## PG 42:9

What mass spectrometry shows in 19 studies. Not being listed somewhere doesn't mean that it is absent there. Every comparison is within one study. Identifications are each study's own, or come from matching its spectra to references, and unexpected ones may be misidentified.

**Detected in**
liver (Mus musculus) — 3 studies
Huh-7 Lok cells (Homo sapiens) — 2 studies
kidney (Mus musculus) — 2 studies
retina (Mus musculus) — 2 studies
sciatic nerve (Mus musculus) — 2 studies
skeletal muscle (Mus musculus) — 2 studies
Huh7 cells (Homo sapiens) — 1 study
GSC 8-11 cells (Homo sapiens) — 1 study
BT-549 cells (Homo sapiens) — 1 study
prostate (Homo sapiens) — 1 study
hepatocytes (Homo sapiens) — 1 study
Hep3B cells (Homo sapiens) — 1 study
blood plasma (Mus musculus) — 1 study
dorsal root ganglion (Mus musculus) — 1 study
epididymal adipose tissue (Mus musculus) — 1 study
cerebral cortex (Mus musculus) — 1 study
heart (Mus musculus) — 1 study
distal colon (Rattus norvegicus) — 1 study
colon (Rattus norvegicus) — 1 study
intestinal neoplasm (Rattus norvegicus) — 1 study

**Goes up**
heart of 75-day-old mice | CHCHD10 S55L mutant vs wild type, both on control diet | 1.9-fold (n=8)
tibialis anterior muscle of mice | mdx/mTR vs wild type | 2.8-fold (n=6)
femoral muscle of male C57BL/6J mice | aged (112 weeks) vs young (8 weeks) | 2.7-fold (n=5)

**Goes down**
human BT-549 breast cancer cells | eleostearic acid (25 µM, 8 h) vs vehicle, both with ACSL1 siRNA | 1.9-fold (n=3)
colon of rats | fish oil vs control | 4.4-fold (n=3)
distal colon of rats | fish oil vs no fish oil, without tumor | 3.3-fold (n=3)
distal colon of rats | fish oil vs no fish oil, with tumor | 2.9-fold (n=3)